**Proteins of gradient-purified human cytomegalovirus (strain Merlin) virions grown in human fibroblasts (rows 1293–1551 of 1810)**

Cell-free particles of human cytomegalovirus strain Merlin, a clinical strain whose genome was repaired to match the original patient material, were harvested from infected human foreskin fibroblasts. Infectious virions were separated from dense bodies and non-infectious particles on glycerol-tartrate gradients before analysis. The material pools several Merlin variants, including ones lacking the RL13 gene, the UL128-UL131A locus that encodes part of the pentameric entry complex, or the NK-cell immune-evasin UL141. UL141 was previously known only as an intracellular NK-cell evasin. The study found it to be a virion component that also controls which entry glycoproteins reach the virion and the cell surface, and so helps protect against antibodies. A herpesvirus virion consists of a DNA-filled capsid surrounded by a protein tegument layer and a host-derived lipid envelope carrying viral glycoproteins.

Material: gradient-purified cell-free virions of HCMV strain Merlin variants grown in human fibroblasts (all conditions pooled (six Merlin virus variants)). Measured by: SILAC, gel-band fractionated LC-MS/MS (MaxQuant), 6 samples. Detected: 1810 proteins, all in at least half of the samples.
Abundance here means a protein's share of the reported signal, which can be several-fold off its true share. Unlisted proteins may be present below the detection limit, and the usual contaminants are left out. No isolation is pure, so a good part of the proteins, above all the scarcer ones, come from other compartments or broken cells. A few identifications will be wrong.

gene name	matched species	share (ppm)	seen in	known location
HMGA2	Homo sapiens	5.6	5/6	nucleus
CNN3	Homo sapiens	5.6	4/6	
IGF2R	Homo sapiens	5.6	6/6	Golgi and endosome membrane
XPNPEP1	Homo sapiens	5.5	4/6	cytoplasm and cytosol
AURKA	Homo sapiens	5.5	3/6	cytoplasm and cytoskeleton
CRYZ	Homo sapiens	5.5	4/6	cytoplasm
CMTM6	Homo sapiens	5.5	5/6	cell membrane and early endosome membrane
TNPO2	Homo sapiens	5.4	4/6	cytoplasm and nucleus
ATP6V0A2	Homo sapiens	5.4	6/6	cell membrane and endosome membrane
LANCL1	Homo sapiens	5.4	4/6	cytoplasm and cell membrane
SLC41A3	Homo sapiens	5.4	5/6	mitochondrion
CLIP1	Homo sapiens	5.3	4/6	cytoplasm and cytoskeleton
CUL4B	Homo sapiens	5.3	5/6	cytoplasm and nucleus
AP2A2	Homo sapiens	5.3	4/6	cell membrane and membrane
PSMD10	Homo sapiens	5.3	3/6	cytoplasm and nucleus
MTPN	Homo sapiens	5.3	3/6	cytoplasm and nucleus
DNAJB6	Homo sapiens	5.2	5/6	cytoplasm and perinuclear region
EMC7	Homo sapiens	5.2	3/6	endoplasmic reticulum
MPST	Homo sapiens	5.2	4/6	cytoplasm and mitochondrion
MAPK1	Homo sapiens	5.2	4/6	cytoplasm and cytoskeleton
PSMB4	Homo sapiens	5.2	3/6	cytoplasm and nucleus
PICALM	Homo sapiens	5.1	3/6	cell membrane and membrane
NF1	Homo sapiens	5.1	5/6	nucleus and nucleolus
OSBP	Homo sapiens	5.1	3/6	cytoplasm and cytosol
NDUFV1	Homo sapiens	5.1	4/6	mitochondrion
AP1S2	Homo sapiens	5.1	4/6	Golgi and cytoplasmic vesicle membrane
POLR2H	Homo sapiens	5.1	4/6	nucleus and nucleolus
LUZP1	Homo sapiens	5.1	5/6	cytoplasm and cytoskeleton
CAVIN3	Homo sapiens	5	3/6	cytoplasm and membrane
MCM6	Homo sapiens	5	5/6	nucleus and chromosome
CARHSP1	Homo sapiens	5	5/6	cytoplasm and p-body
SLC5A3	Homo sapiens	5	4/6	apical cell membrane and basolateral cell membrane
MAP1A	Homo sapiens	5	3/6	cytoplasm and cytoskeleton
TARDBP	Homo sapiens	4.9	4/6	nucleus and cytoplasm
PGAM5	Homo sapiens	4.9	4/6	mitochondrion
LRBA	Homo sapiens	4.9	6/6	cell membrane and endoplasmic reticulum
L1CAM	Homo sapiens	4.9	6/6	cell membrane and cell projection
ENG	Homo sapiens	4.9	4/6	cell membrane
XRN1	Homo sapiens	4.9	5/6	cytoplasm
DTYMK	Homo sapiens	4.9	5/6	
OXSR1	Homo sapiens	4.9	5/6	cytoplasm
WDR75	Homo sapiens	4.9	4/6	nucleus and nucleolus
GET3	Homo sapiens	4.8	3/6	cytoplasm and endoplasmic reticulum
MAP1LC3B/MAP1LC3B2	Homo sapiens	4.8	3/6	cytoplasmic vesicle and autophagosome membrane
TMEM50A	Homo sapiens	4.8	5/6	membrane
LNPEP	Homo sapiens	4.8	3/6	cell membrane and secreted
YIPF6	Homo sapiens	4.8	4/6	Golgi
DLAT	Homo sapiens	4.8	3/6	mitochondrion
UBE2L3	Homo sapiens	4.7	4/6	nucleus and cytoplasm
UBE2V1/UBE2V2	Homo sapiens	4.7	4/6	nucleus
CNBP	Homo sapiens	4.7	3/6	nucleus and cytoplasm
SCAMP1	Homo sapiens	4.7	5/6	Golgi and recycling endosome membrane
PTTG1IP	Homo sapiens	4.7	3/6	membrane and cytoplasm
EMC6	Homo sapiens	4.7	3/6	endoplasmic reticulum
UL31	Human cytomegalovirus	4.7	5/6	host cytoplasm and host nucleus
CACNA2D1	Homo sapiens	4.6	4/6	membrane and cell membrane
GALE	Homo sapiens	4.6	4/6	
ARL6IP1	Homo sapiens	4.6	3/6	endomembrane system and endoplasmic reticulum
CLTA	Homo sapiens	4.6	4/6	cytoplasmic vesicle membrane and membrane
EIF2B3	Homo sapiens	4.6	4/6	cytoplasm and cytosol
ABCF2	Homo sapiens	4.6	5/6	
SMU1	Homo sapiens	4.6	4/6	cytoplasm and nucleus
FTH1	Homo sapiens	4.5	3/6	cytoplasm and lysosome
FAS	Homo sapiens	4.5	3/6	cell membrane and membrane raft
CCN1	Homo sapiens	4.5	3/6	secreted
VPS18	Homo sapiens	4.5	4/6	late endosome membrane and lysosome
ERAP1	Homo sapiens	4.5	4/6	endoplasmic reticulum
LYN/HCK	Homo sapiens	4.5	4/6	cell membrane and nucleus
UFD1	Homo sapiens	4.5	3/6	nucleus and cytoplasm
U2AF1	Homo sapiens	4.5	3/6	nucleus
KARS1	Homo sapiens	4.5	3/6	cytoplasm and cytosol
SNRPF	Homo sapiens	4.5	3/6	cytoplasm and cytosol
ACTL6A	Homo sapiens	4.4	5/6	nucleus
TANC2	Homo sapiens	4.4	3/6	cell projection and dendritic spine
MEMO1	Homo sapiens	4.4	3/6	
LAMTOR1	Homo sapiens	4.4	3/6	lysosome and late endosome membrane
UL102	Human cytomegalovirus	4.4	3/6	host nucleus
NUP93	Homo sapiens	4.4	5/6	nucleus and nuclear pore complex
CD276	Homo sapiens	4.4	3/6	membrane
SEC61G	Homo sapiens	4.4	4/6	endoplasmic reticulum
RELA	Homo sapiens	4.4	5/6	nucleus and cytoplasm
ENAH	Homo sapiens	4.4	4/6	cytoplasm and cytoskeleton
NAMPT	Homo sapiens	4.4	4/6	nucleus and cytoplasm
GEMIN5	Homo sapiens	4.4	5/6	nucleus and nucleoplasm
HBS1L	Homo sapiens	4.3	4/6	cytoplasm
CEMIP2	Homo sapiens	4.3	5/6	cell membrane
PANK4	Homo sapiens	4.3	6/6	cytoplasm
PGM3	Homo sapiens	4.3	3/6	
HNRNPUL2	Homo sapiens	4.3	4/6	nucleus
ARF5	Homo sapiens	4.3	4/6	Golgi and cytoplasm
LAMP2	Homo sapiens	4.3	4/6	lysosome and endosome membrane
EIF5B	Homo sapiens	4.3	4/6	cytoplasm
KIRREL1	Homo sapiens	4.2	4/6	cell membrane
VPS26C	Homo sapiens	4.2	4/6	endosome
GNG12	Homo sapiens	4.2	3/6	cell membrane
VPS33A	Homo sapiens	4.2	4/6	cytoplasmic vesicle and late endosome membrane
PELO	Homo sapiens	4.2	4/6	cytoplasm
ACAT2	Homo sapiens	4.2	3/6	cytoplasm and cytosol
HOOK3	Homo sapiens	4.2	5/6	cytoplasm and cytoskeleton
TXNDC17	Homo sapiens	4.1	3/6	cytoplasm
TGOLN2	Homo sapiens	4.1	4/6	cell membrane and Golgi
GLRX3	Homo sapiens	4.1	4/6	cytoplasm and cytosol
GLIPR2	Homo sapiens	4.1	3/6	Golgi
MMS19	Homo sapiens	4.1	3/6	nucleus and cytoplasm
P3H3	Homo sapiens	4.1	3/6	endoplasmic reticulum
ACOT9	Homo sapiens	4.1	3/6	mitochondrion
PTDSS1	Homo sapiens	4.1	5/6	endoplasmic reticulum
ABRAXAS2	Homo sapiens	4.1	5/6	cytoplasm and nucleus
LYPLA1	Homo sapiens	4.1	3/6	cytoplasm and cell membrane
EIF3H	Homo sapiens	4	3/6	cytoplasm
CCDC50	Homo sapiens	4	5/6	cytoplasm
GABARAPL2	Homo sapiens	4	4/6	cytoplasmic vesicle and autophagosome
UL49	Human cytomegalovirus	4	3/6	
RNPEP	Homo sapiens	4	4/6	secreted
PLXNB2	Homo sapiens	4	4/6	cell membrane
MCM3	Homo sapiens	3.9	4/6	nucleus and chromosome
EEFSEC	Homo sapiens	3.9	3/6	cytoplasm and nucleus
CUL5	Homo sapiens	3.9	3/6	nucleus
CSRP2	Homo sapiens	3.9	3/6	nucleus
NTMT1	Homo sapiens	3.9	3/6	nucleus
SLC25A12	Homo sapiens	3.9	3/6	mitochondrion
SLC12A4	Homo sapiens	3.9	5/6	cell membrane
TEP1	Homo sapiens	3.9	3/6	nucleus and chromosome
MYO18A	Homo sapiens	3.9	4/6	Golgi and cytoplasm
ARFGEF2	Homo sapiens	3.9	5/6	cytoplasm and membrane
ANAPC7	Homo sapiens	3.9	3/6	cytoplasm and cytoskeleton
MRPL49	Homo sapiens	3.9	3/6	mitochondrion
LMO7	Homo sapiens	3.9	4/6	
CNPY2	Homo sapiens	3.9	3/6	endoplasmic reticulum
RSU1	Homo sapiens	3.9	3/6	
ARPC1A	Homo sapiens	3.8	4/6	cytoplasm and cytoskeleton
ARL3	Homo sapiens	3.8	3/6	Golgi and cytoplasm
TAX1BP3	Homo sapiens	3.8	3/6	cytoplasm and nucleus
EGFR	Homo sapiens	3.8	4/6	cell membrane and endoplasmic reticulum
SH3GL1	Homo sapiens	3.8	5/6	cytoplasm and early endosome membrane
FKBP15	Homo sapiens	3.8	5/6	cytoplasm and cell projection
PDCD10	Homo sapiens	3.8	3/6	cytoplasm and Golgi
PC	Homo sapiens	3.7	4/6	mitochondrion
MTX2	Homo sapiens	3.7	3/6	mitochondrion
LANCL2	Homo sapiens	3.7	3/6	nucleus and cytoplasm
DDX21	Homo sapiens	3.7	4/6	nucleus and nucleolus
LSS	Homo sapiens	3.7	3/6	endoplasmic reticulum
ZMPSTE24	Homo sapiens	3.7	4/6	endoplasmic reticulum and nucleus
NOP56	Homo sapiens	3.7	5/6	nucleus and nucleolus
FBL	Homo sapiens	3.7	3/6	nucleus and nucleolus
UL76	Human cytomegalovirus	3.7	3/6	virion and host cytoplasm
FAM3C	Homo sapiens	3.7	3/6	secreted and cytoplasmic vesicle
SEC16A	Homo sapiens	3.6	5/6	endoplasmic reticulum and Golgi
PSME2	Homo sapiens	3.6	4/6	
DDAH2	Homo sapiens	3.6	4/6	cytoplasm and mitochondrion
CHID1	Homo sapiens	3.6	4/6	secreted and lysosome
SNX8	Homo sapiens	3.5	4/6	early endosome membrane
MCM5	Homo sapiens	3.5	3/6	nucleus and chromosome
GSR	Homo sapiens	3.5	4/6	mitochondrion and cytoplasm
PYGL	Homo sapiens	3.5	3/6	cytoplasm and cytosol
TMED2	Homo sapiens	3.5	3/6	cytoplasmic vesicle membrane and cytoplasmic vesicle
IARS2	Homo sapiens	3.5	4/6	mitochondrion
PNP	Homo sapiens	3.5	4/6	cytoplasm
SCCPDH	Homo sapiens	3.5	3/6	
TPR	Homo sapiens	3.4	5/6	nucleus and nuclear pore complex
ENDOD1	Homo sapiens	3.4	4/6	secreted
FLOT2	Homo sapiens	3.4	4/6	cell membrane and membrane
COL16A1	Homo sapiens	3.4	5/6	secreted and extracellular space
UTRN	Homo sapiens	3.4	5/6	postsynaptic cell membrane and cytoplasm
CTSA	Homo sapiens	3.3	3/6	lysosome
PTGS1	Homo sapiens	3.3	3/6	microsome membrane and endoplasmic reticulum
CHMP6	Homo sapiens	3.3	3/6	endomembrane system and endosome membrane
EXOC3	Homo sapiens	3.3	3/6	cytoplasm and perinuclear region
DSP	Homo sapiens	3.3	4/6	cell junction and desmosome
ACOX1	Homo sapiens	3.3	4/6	peroxisome
PPP3CA/PPP3CB/PPP3CC	Homo sapiens	3.2	3/6	cytoplasm and cell membrane
WASHC4	Homo sapiens	3.2	4/6	early endosome
TWF1	Homo sapiens	3.2	4/6	cytoplasm and cytoskeleton
F11R	Homo sapiens	3.2	3/6	cell junction and tight junction
DPP9	Homo sapiens	3.2	3/6	cytoplasm and cytosol
HNRNPR	Homo sapiens	3.2	5/6	nucleus and microsome
KDELR1	Homo sapiens	3.2	5/6	Golgi and cytoplasmic vesicle
GIPC1	Homo sapiens	3.2	3/6	cytoplasm and membrane
CHMP1A	Homo sapiens	3.2	3/6	cytoplasm and endosome membrane
TPM4	Homo sapiens	3.2	3/6	cytoplasm and cytoskeleton
PDHA1	Homo sapiens	3.2	3/6	mitochondrion
EXOC8	Homo sapiens	3.2	4/6	cytoplasm and perinuclear region
SRRT	Homo sapiens	3.2	3/6	nucleus and nucleoplasm
TECR	Homo sapiens	3.2	4/6	endoplasmic reticulum
ERLEC1	Homo sapiens	3.1	3/6	endoplasmic reticulum
DRG2	Homo sapiens	3.1	3/6	nucleus and cytoplasm
STX10	Homo sapiens	3.1	3/6	Golgi
RDX	Homo sapiens	3.1	5/6	cell membrane and cytoplasm
PPP4C	Homo sapiens	3.1	3/6	cytoplasm and nucleus
SNAP23	Homo sapiens	3.1	4/6	cell membrane and synapse
GOLIM4	Homo sapiens	3.1	4/6	Golgi and endosome membrane
GTPBP1	Homo sapiens	3.1	3/6	cytoplasm
NAPG	Homo sapiens	3.1	3/6	membrane and Golgi
CNDP2	Homo sapiens	3.1	4/6	cytoplasm
DTD1	Homo sapiens	3.1	4/6	nucleus and cytoplasm
EBP	Homo sapiens	3.1	5/6	endoplasmic reticulum and nucleus
NUDT5	Homo sapiens	3	4/6	nucleus
WDFY1	Homo sapiens	3	3/6	early endosome
OS9	Homo sapiens	3	3/6	endoplasmic reticulum
EIF1AX/EIF1AY	Homo sapiens	3	3/6	cytoplasm
SLC16A2	Homo sapiens	3	4/6	cell membrane and apical cell membrane
VPS28	Homo sapiens	3	3/6	cell membrane and late endosome membrane
PIGT	Homo sapiens	3	3/6	endoplasmic reticulum
TPD52L2	Homo sapiens	3	4/6	
PREB	Homo sapiens	3	3/6	endoplasmic reticulum and nucleus
DHX36	Homo sapiens	2.9	4/6	nucleus and cytoplasm
YTHDF2	Homo sapiens	2.9	4/6	cytoplasm and cytosol
PRKCD	Homo sapiens	2.9	4/6	cytoplasm and perinuclear region
DNPEP	Homo sapiens	2.9	3/6	cytoplasm
ABI1	Homo sapiens	2.9	5/6	cytoplasm and nucleus
PIGS	Homo sapiens	2.9	4/6	endoplasmic reticulum
PON2	Homo sapiens	2.9	3/6	membrane
ANO6	Homo sapiens	2.9	3/6	cell membrane
PYCR3	Homo sapiens	2.9	3/6	cytoplasm
TMEM165	Homo sapiens	2.9	4/6	Golgi
ESYT2	Homo sapiens	2.8	4/6	cell membrane and endoplasmic reticulum
SLC4A2	Homo sapiens	2.8	4/6	apical cell membrane and basolateral cell membrane
PRPSAP1	Homo sapiens	2.8	3/6	
TBC1D10A	Homo sapiens	2.8	3/6	cell projection and microvillus
NUTF2	Homo sapiens	2.8	3/6	cytoplasm and cytosol
ALG2	Homo sapiens	2.8	3/6	endoplasmic reticulum
DECR2	Homo sapiens	2.8	4/6	peroxisome
UBL5	Homo sapiens	2.8	3/6	cytoplasm and nucleus
RAC2	Homo sapiens	2.8	3/6	cytoplasm
TOMM70	Homo sapiens	2.8	3/6	mitochondrion
MYO1D	Homo sapiens	2.7	4/6	cytoplasm and perikaryon
PRICKLE1/PRICKLE2/PRICKLE3	Homo sapiens	2.7	4/6	nucleus and cytoplasm
PPP5C	Homo sapiens	2.7	4/6	nucleus and cytoplasm
DGKA	Homo sapiens	2.7	3/6	cytoplasm and cytosol
RAP1A	Homo sapiens	2.7	3/6	cell membrane and cytoplasm
TNKS1BP1	Homo sapiens	2.7	4/6	nucleus and cytoplasm
US3	Human cytomegalovirus	2.7	3/6	host endoplasmic reticulum membrane
RAD23B	Homo sapiens	2.7	4/6	nucleus and cytoplasm
UL17	Human cytomegalovirus	2.7	3/6	
PPIC	Homo sapiens	2.6	3/6	cytoplasm
PALM2AKAP2	Homo sapiens	2.6	5/6	apical cell membrane
RAB3A	Homo sapiens	2.6	4/6	cytoplasm and cytosol
GAK	Homo sapiens	2.6	3/6	cytoplasm and perinuclear region
CHMP2B	Homo sapiens	2.6	3/6	cytoplasm and cytosol
AFG3L2	Homo sapiens	2.6	3/6	mitochondrion
METAP1	Homo sapiens	2.6	3/6	cytoplasm
MTA2	Homo sapiens	2.6	3/6	nucleus
VBP1	Homo sapiens	2.5	4/6	cytoplasm and nucleus
PDXK	Homo sapiens	2.5	3/6	cytoplasm and cytosol
YPEL5	Homo sapiens	2.5	3/6	nucleus and cytoplasm
TMED1	Homo sapiens	2.5	3/6	cell membrane and endoplasmic reticulum
ATG3	Homo sapiens	2.5	3/6	cytoplasm
UBQLN2	Homo sapiens	2.5	5/6	cytoplasm and nucleus
DOLPP1	Homo sapiens	2.5	3/6	endoplasmic reticulum
FARP1	Homo sapiens	2.5	4/6	cell membrane and synapse
ARHGEF2	Homo sapiens	2.5	3/6	cytoplasm and cytoskeleton
CCNB2	Homo sapiens	2.5	3/6	
UL135	Human cytomegalovirus	2.5	3/6	host cell membrane and host Golgi apparatus
MAP4K4	Homo sapiens	2.5	4/6	cytoplasm
CRKL	Homo sapiens	2.5	4/6	
ARL8A	Homo sapiens	2.5	3/6	late endosome membrane and lysosome
UBAP2L	Homo sapiens	2.5	4/6	nucleus and chromosome
RPS21	Homo sapiens	2.5	3/6	cytoplasm and cytosol
TRIO	Homo sapiens	2.4	3/6	cytoplasm and cell projection